CDV3 (Protein CDV3 homolog) in Homo sapiens [Q9UKY7] (entries 1 to 260 of 1040)

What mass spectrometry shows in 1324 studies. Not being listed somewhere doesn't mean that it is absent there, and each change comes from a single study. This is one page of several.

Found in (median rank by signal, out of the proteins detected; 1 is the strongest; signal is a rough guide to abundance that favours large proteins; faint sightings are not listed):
- RCC4 cells  no. 180 of 6300 (1 study)
- KMS-34 cells  no. 160 of 4700 (1 study)
- chorionic villus  no. 79 of 680 (1 study)
- NCI-H929 cells  no. 300 of 8500 (1 study)
- JJN-3 cells  no. 310 of 8400 (1 study)
- aortic smooth muscle cells  no. 270 of 5300 (1 study)
- SK-OV-3 cells  no. 220 of 3400 (6 studies, 100 to 2500)
- SW1990 cells  no. 320 of 7000 (1 study)
- BT40 cells  no. 260 of 4600 (1 study)
- trophectoderm stem cells  no. 240 of 3000 (1 study)
- mammary xenograft tumor (Homo sapiens with Mus musculus)  no. 390 of 8100 (1 study)
- SQ20B cells  no. 250 of 3200 (1 study)
- HK-2 cells (Homo sapiens with Severe acute respiratory syndrome coronavirus 2)  no. 300 of 4300 (1 study)
- NIH:OVCAR-3 cells  no. 330 of 4900 (1 study)
- DAOY cells  no. 360 of 5900 (2 studies, 170 to 560)
- NCI-H1568 cells  no. 400 of 7200 (1 study)
- bone marrow plasma cells  no. 340 of 4900 (2 studies, 300 to 370)
- MM.1S cells  no. 360 of 5600 (8 studies, middle half 140 to 1000)
- RPMI-8226 cells  no. 390 of 6200 (2 studies, 240 to 540)
- EGI-1 cells  no. 390 of 5800 (1 study)
- dental pulp stem cells  no. 350 of 4400 (1 study)
- SCC61 cells  no. 310 of 3300 (1 study)
- melanoma tumor  no. 290 of 2700 (1 study)
- H1688 cells  no. 260 of 2200 (1 study)
- OVCAR-8 cells  no. 440 of 6000 (3 studies, 290 to 970)
- spleen  no. 330 of 3200 (1 study)
- induced regulatory T cells  no. 350 of 3500 (1 study)
- JSQ-3 cells  no. 340 of 3300 (1 study)
- TEX cells  no. 500 of 6800 (1 study)
- H1975 cells  no. 340 of 3000 (1 study)
- Panc-1 cells  no. 470 of 5600 (8 studies, middle half 370 to 530)
- Patu-T cells  no. 330 of 2800 (1 study)
- SKOV3-IP1 cells  no. 510 of 6300 (1 study)
- BLM cells  no. 570 of 7700 (1 study)
- KBM-7 cells  no. 560 of 7500 (1 study)
- cultured breast cell line  no. 540 of 6900 (1 study)
- WPMY-1 cells  no. 360 of 3100 (1 study)
- ES-2 cells  no. 460 of 4800 (1 study)
- OMM2.5 cells  no. 390 of 3400 (1 study)
- bronchoalveolar lavage fluid (Homo sapiens with Severe acute respiratory syndrome coronavirus 2)  no. 180 of 720 (1 study)
- kidney endothelial cells  no. 620 of 8500 (1 study)
- metastatic pancreatic ductal adenocarcinoma tumor  no. 570 of 7000 (1 study)
- OVCAR-3 cells  no. 580 of 7300 (3 studies, 120 to 1800)
- AC16 cells (Homo sapiens with Severe acute respiratory syndrome coronavirus 2)  no. 450 of 4400 (1 study)
- HLE-B3 cells  no. 470 of 4600 (1 study)
- THP-1 cells (Homo sapiens with Mycobacterium marinum)  no. 380 of 3100 (1 study)
- bronchial epithelial cells (Homo sapiens with Severe acute respiratory syndrome coronavirus 2)  no. 510 of 5400 (1 study)
- bronchial epithelial cells (Homo sapiens with Severe acute respiratory syndrome-related coronavirus)  no. 520 of 5400 (1 study)
- WM-266-4 cells  no. 350 of 2500 (1 study)
- hematopoietic stem cells  no. 410 of 3500 (1 study)
- A1847 cells  no. 470 of 4400 (1 study)
- OPM-2 cells  no. 640 of 8100 (1 study)
- SK-MEL-147 cells  no. 640 of 8000 (1 study)
- lymphoma cell lines  no. 680 of 9100 (1 study)
- blood outgrowth endothelial cells  no. 650 of 8300 (1 study)
- HBEC3-KT cells  no. 490 of 4600 (1 study)
- EBC-1 cells  no. 510 of 5000 (2 studies, 400 to 620)
- PANC-1 and stellate cell co-culture  no. 340 of 2200 (1 study)
- Hs68 cells  no. 250 of 1200 (1 study)
- pancreatic cancer cell lines  no. 440 of 3500 (1 study)
- MD55A3 cells  no. 650 of 7700 (1 study)
- cardiac endothelial cells  no. 680 of 8400 (1 study)
- Calu-3 cells (Homo sapiens with Severe acute respiratory syndrome coronavirus 2)  no. 640 of 7400 (4 studies, 410 to 1100)
- GP2d cells  no. 590 of 6200 (1 study)
- Expi293F cells  no. 440 of 3400 (1 study)
- peripheral blood leukocytes  no. 480 of 4100 (1 study)
- brain endothelial cells  no. 700 of 8500 (1 study)
- OVSAHO cells  no. 540 of 5000 (1 study)
- SK-MEL-2 cells  no. 620 of 6600 (1 study)
- liver endothelial cells  no. 710 of 8400 (1 study)
- HCT-15 cells  no. 600 of 5900 (2 studies, 360 to 840)
- LPS141 cells  no. 640 of 6600 (1 study)
- myoblasts (Homo sapiens with Zika virus)  no. 450 of 3300 (1 study)
- ECRF24 cells  no. 450 of 3300 (1 study)
- imBMEP-A cells  no. 470 of 3500 (1 study)
- NT2 cells  no. 620 of 6100 (2 studies, 220 to 1000)
- ACHN cells  no. 460 of 3400 (1 study)
- telencephalic organoids  no. 610 of 5900 (1 study)
- mesenchymal stem cells  no. 630 of 6300 (3 studies, 330 to 780)
- NALM-6 cells  no. 730 of 8100 (1 study)
- microglia  no. 680 of 7200 (1 study)
- HGEK-16 gingival keratinocytes (Homo sapiens with Aggregatibacter aphrophilus)  no. 460 of 3300 (1 study)
- endothelial colony forming cells  no. 740 of 8300 (1 study)
- synovial fibroblasts  no. 520 of 4100 (2 studies, 200 to 840)
- memory T cells  no. 610 of 5500 (1 study)
- regulatory T cells  no. 460 of 3100 (1 study)
- RPTEC/TERT1 cells  no. 470 of 3300 (2 studies, 410 to 540)
- 451Lu cells  no. 520 of 4000 (1 study)
- SeAx cells  no. 490 of 3500 (1 study)
- MRC-5 cells  no. 490 of 3500 (3 studies, 390 to 1100)
- QBI-293 cells  no. 690 of 7000 (1 study)
- intestine  no. 390 of 2200 (1 study)
- BeWo b30 cells  no. 530 of 4000 (1 study)
- lung endothelial cells  no. 780 of 8500 (1 study)
- IGROV1 cells  no. 610 of 5200 (1 study)
- colon organoids  no. 590 of 4800 (2 studies, 360 to 830)
- lentoid bodies  no. 800 of 8700 (1 study)
- activated CD4+ T cells  no. 500 of 3400 (1 study)
- U2OS cells  no. 630 of 5400 (17 studies, middle half 620 to 1200)
- dermal lymphatic endothelial cells  no. 590 of 4600 (1 study)
- Ramos cells  no. 580 of 4500 (5 studies, 440 to 1200)
- HCA2 fibroblasts  no. 380 of 2000 (1 study)
- K029A cells  no. 710 of 6600 (1 study)
- prostate cancer cells  no. 740 of 7100 (3 studies, 730 to 2600)
- SK-MEL-239 cells  no. 600 of 4700 (1 study)
- myoblasts  no. 460 of 2700 (2 studies)
- 1321N1 cells  no. 920 of 11000 (1 study)
- trophectoderm-like cells  no. 830 of 8600 (1 study)
- MDA-MB-468 cells  no. 670 of 5600 (5 studies, 360 to 2400)
- KURAMOCHI cells  no. 640 of 5100 (1 study)
- fibroblasts (Homo sapiens with Murine respirovirus)  no. 780 of 7300 (1 study)
- HMy2.C1R cells  no. 800 of 7700 (1 study)
- HEL cells  no. 670 of 5500 (1 study)
- HUVEC-CS cells  no. 700 of 5900 (1 study)
- double-positive cells  no. 690 of 5800 (1 study)
- A431 cells  no. 730 of 6200 (4 studies, 470 to 2700)
- luminal progenitor cells  no. 710 of 5800 (1 study)
- CD3+ T cells  no. 520 of 3100 (1 study)
- KM12L4a cells  no. 700 of 5600 (1 study)
- HPDE cells  no. 480 of 2500 (1 study)
- A2780 cells  no. 740 of 6100 (4 studies, 500 to 830)
- conventional CD4+ T cells  no. 520 of 3000 (1 study)
- Huh7 cells  no. 810 of 7000 (12 studies, middle half 540 to 1500)
- tumor interstitial fluid  no. 360 of 1400 (2 studies, 320 to 400)
- oral squamous cell carcinoma  no. 650 of 4600 (1 study)
- HMEC-1 cells  no. 560 of 3300 (1 study)
- umbilical vein endothelial cells  no. 630 of 4100 (6 studies, 320 to 1300)
- neurons  no. 740 of 5800 (1 study)
- cholangiocytes  no. 850 of 7500 (1 study)
- AMO-1 cells  no. 620 of 3900 (2 studies, 430 to 800)
- coronary artery endothelial cells  no. 680 of 4700 (3 studies, 170 to 1200)
- T47D cells  no. 640 of 4300 (8 studies, middle half 560 to 920)
- H1299 cells  no. 840 of 7300 (3 studies, 420 to 970)
- HUVEC  no. 780 of 6000 (7 studies, 440 to 1100)
- monocytes  no. 550 of 3000 (3 studies, 320 to 1000)
- blastocyst  no. 760 of 5800 (1 study)
- fibroblasts  no. 830 of 6800 (5 studies, 650 to 1900)
- LM2 cells  no. 870 of 7400 (1 study)
- MIA PaCa-2 cells  no. 730 of 5100 (11 studies, middle half 580 to 960)
- SW48 cells  no. 600 of 3400 (1 study)
- HGEK-16 gingival keratinocytes  no. 570 of 3100 (1 study)
- U1 cells (Homo sapiens with Human immunodeficiency virus 1)  no. 830 of 6400 (1 study)
- BJ-5ta cells  no. 840 of 6400 (1 study)
- HFE cells  no. 430 of 1700 (1 study)
- MCF7-TR cells  no. 370 of 1300 (1 study)
- melanoma  no. 900 of 7300 (3 studies, 670 to 2800)
- aortic endothelial cells  no. 820 of 6100 (2 studies, 750 to 890)
- iPSC-derived macrophages  no. 710 of 4500 (4 studies, 640 to 4900)
- MDA-MB-436 cells  no. 430 of 1600 (1 study)
- SUIT-2.028 cells  no. 440 of 1700 (1 study)
- 2-cell embryo  no. 830 of 6100 (1 study)
- testicular peritubular cells  no. 540 of 2600 (2 studies, 490 to 580)
- leukemic stem/progenitor cells  no. 940 of 7800 (1 study)
- naive T cells  no. 790 of 5400 (1 study)
- HGEK-16 gingival keratinocytes (Homo sapiens with Aggregatibacter aphrophilus with Aggregatibacter actinomycetemcomitans)  no. 620 of 3300 (1 study)
- DKFZ-BT40 cells  no. 810 of 5600 (1 study)
- Calu-3 cells  no. 930 of 7400 (2 studies, 400 to 1400)
- thymus  no. 600 of 3100 (1 study)
- iPSC-derived astrocytes (Homo sapiens with JC polyomavirus)  no. 940 of 7600 (1 study)
- Kasumi-1 cells  no. 770 of 5000 (2 studies, 370 to 1200)
- Jurkat cells  no. 820 of 5600 (19 studies, middle half 670 to 920)
- monocyte-derived mature dendritic cells  no. 680 of 3900 (1 study)
- C1R cells  no. 520 of 2200 (1 study)
- PNT1A cells  no. 800 of 5300 (1 study)
- neural progenitor cells  no. 830 of 5700 (5 studies, 450 to 3300)
- SK-N-BE(2)-C cells  no. 750 of 4700 (1 study)
- bronchoalveolar lavage fluid  no. 420 of 1400 (2 studies, 230 to 600)
- NLF cells  no. 660 of 3600 (1 study)
- HT-1080 cells  no. 780 of 5000 (5 studies, 370 to 1700)
- NUGC cells  no. 530 of 2200 (1 study)
- umbilical cord blood  no. 520 of 2200 (1 study)
- iPSC-derived midbrain dopaminergic neurons  no. 920 of 6800 (2 studies, 900 to 940)
- SUM159PT cells  no. 830 of 5500 (5 studies, 700 to 2900)
- HFFF-TERT fibroblasts (Homo sapiens with Vaccinia virus)  no. 930 of 6900 (2 studies, 840 to 1000)
- mature monocyte-derived dendritic cells (Homo sapiens with human herpesvirus 2)  no. 690 of 3800 (1 study)
- A431/CCKBR cells  no. 670 of 3500 (1 study)
- hTERT RPE-1 cells  no. 960 of 7100 (3 studies, 630 to 1000)
- NCI-H23 cells  no. 840 of 5400 (2 studies, 670 to 1000)
- SK-HEP-1 cells  no. 690 of 3600 (1 study)
- gastric cancer cell lines  no. 990 of 7500 (1 study)
- A-498 cells  no. 830 of 5300 (2 studies, 470 to 1200)
- RMG-1 cells  no. 580 of 2500 (1 study)
- NCI-H2030 cells  no. 860 of 5600 (2 studies, 830 to 890)
- mammary epithelial and breast cancer cell lines  no. 750 of 4300 (1 study)
- HFFF-TERT fibroblasts  no. 950 of 6900 (2 studies, 850 to 1100)
- T cells  no. 720 of 3900 (6 studies, 620 to 750)
- ARPE-19 cells  no. 940 of 6600 (2 studies, 320 to 1500)
- SD-1 cells  no. 870 of 5700 (1 study)
- Caco-2 cells (Homo sapiens with Severe acute respiratory syndrome coronavirus 2)  no. 820 of 5100 (4 studies, 560 to 1500)
- kidney tubular epithelial cells  no. 1100 of 9200 (1 study)
- HAP1 cells  no. 970 of 7100 (11 studies, middle half 780 to 1300)
- HPB-ALL cells  no. 660 of 3200 (1 study)
- MV4-11 cells  no. 950 of 6700 (5 studies, 360 to 1400)
- mobilized peripheral blood CD34+ cells  no. 1100 of 8300 (1 study)
- monocyte-derived mature dendritic cells (Homo sapiens with Human alphaherpesvirus 2)  no. 730 of 3900 (1 study)
- THP-1 macrophages  no. 660 of 3200 (11 studies, middle half 450 to 900)
- ERα-CALUX cells  no. 800 of 4700 (1 study)
- bone marrow reticulocytes  no. 490 of 1700 (1 study)
- LS180 cells  no. 1200 of 11000 (1 study)
- outer foreskin  no. 290 of 600 (1 study)
- inner foreskin  no. 280 of 580 (1 study)
- 143B cells  no. 800 of 4500 (1 study)
- cultured cancer cells  no. 1100 of 8300 (1 study)
- renal proximal tubular epithelial cells  no. 1000 of 7500 (1 study)
- PL45 cells  no. 600 of 2500 (1 study)
- MCF7 and T47D cells  no. 1000 of 7400 (1 study)
- MOLT-16 cells  no. 700 of 3400 (1 study)
- A549-ACE2 cells (Homo sapiens with Severe acute respiratory syndrome coronavirus 2)  no. 920 of 5700 (3 studies, 800 to 1400)
- LP-1 cells  no. 1100 of 8100 (1 study)
- ALL-SIL cells  no. 700 of 3300 (1 study)
- SK-N-BE(2) cells  no. 990 of 6600 (2 studies, 660 to 1300)
- renal proximal tubular epithelial cells (Homo sapiens with BK polyomavirus)  no. 1100 of 7500 (1 study)
- HK-2 cells  no. 840 of 4600 (2 studies, 620 to 1100)
- MRC-5 cells (Homo sapiens with Simian adenovirus Y25 with Severe acute respiratory syndrome coronavirus 2)  no. 950 of 5900 (1 study)
- MKN cells  no. 580 of 2200 (1 study)
- SUIT-2 cells  no. 590 of 2300 (2 studies, 530 to 650)
- iPSC-derived retinal pigment epithelium  no. 1100 of 7600 (1 study)
- NT2-D1 cells  no. 860 of 4800 (1 study)
- exocrine pancreas  no. 940 of 5800 (2 studies, 890 to 1000)
- dermal fibroblasts  no. 940 of 5700 (8 studies, middle half 750 to 1200)
- OCI cells  no. 670 of 2900 (1 study)
- NUGC-4 cells  no. 600 of 2300 (1 study)
- neural retina  no. 360 of 810 (1 study)
- keratinocytes  no. 790 of 4000 (5 studies, 610 to 2000)
- P12-ICHIKAWA cells  no. 730 of 3300 (1 study)
- Caki-2 cells  no. 580 of 2100 (2 studies, 560 to 590)
- HEK293T cells  no. 900 of 5100 (46 studies, middle half 660 to 1200)
- HFE145 cells  no. 620 of 2400 (1 study)
- germinal vesicle oocytes  no. 980 of 6000 (1 study)
- U251 cells  no. 940 of 5400 (3 studies, 740 to 1800)
- A375 cells  no. 970 of 5800 (15 studies, middle half 770 to 1100)
- CCRF-CEM cells  no. 770 of 3600 (1 study)
- SK-N-SH cells (Homo sapiens with Severe acute respiratory syndrome coronavirus 2)  no. 870 of 4600 (1 study)
- 293T cells (Homo sapiens with Severe acute respiratory syndrome coronavirus 2)  no. 1100 of 7600 (1 study)
- B cells  no. 680 of 2900 (3 studies, 390 to 2300)
- EA.hy926 cells  no. 1100 of 7900 (2 studies, 660 to 1600)
- colon goblet cells  no. 1000 of 6800 (1 study)
- HCT116 cells  no. 910 of 5100 (34 studies, middle half 680 to 1200)
- HaCaT cells (Homo sapiens with Human alphaherpesvirus 1)  no. 970 of 5800 (1 study)
- MCF7 cells  no. 860 of 4600 (33 studies, middle half 730 to 1300)
- CaOV3 cells  no. 910 of 5000 (1 study)
- 22Rv1 cells  no. 910 of 5100 (9 studies, middle half 580 to 1500)
- HPNE cells  no. 900 of 4900 (1 study)
- LOUCY cells  no. 780 of 3600 (1 study)
- neuroblastoma cells  no. 510 of 1600 (3 studies, 190 to 820)
- A549-ACE2 cells (Homo sapiens with Severe acute respiratory syndrome-related coronavirus)  no. 970 of 5700 (1 study)
- skin fibroblasts  no. 820 of 4100 (9 studies, middle half 660 to 1100)
- OV81.2 cells  no. 1100 of 7200 (1 study)
- RKO cells  no. 940 of 5200 (9 studies, middle half 840 to 1100)
- bone marrow mesenchymal progenitor cells  no. 760 of 3500 (1 study)
- Huh7 cells (Homo sapiens with Poliovirus)  no. 550 of 1800 (1 study)
- ABC-1 cells  no. 750 of 3300 (1 study)
- T24 cells  no. 860 of 4400 (4 studies, 380 to 2000)
- SUP-T1 cells  no. 680 of 2700 (2 studies, 390 to 970)
- CD8+ CAR-T cells  no. 1000 of 6400 (1 study)
- NBL-S cells  no. 810 of 3900 (1 study)
- HSB-2 cells  no. 760 of 3300 (1 study)
- DLD-1 cells  no. 850 of 4200 (8 studies, middle half 740 to 1100)
- 786-O cells  no. 570 of 1900 (2 studies, 450 to 700)
- NB4 cells  no. 920 of 4900 (2 studies, 890 to 960)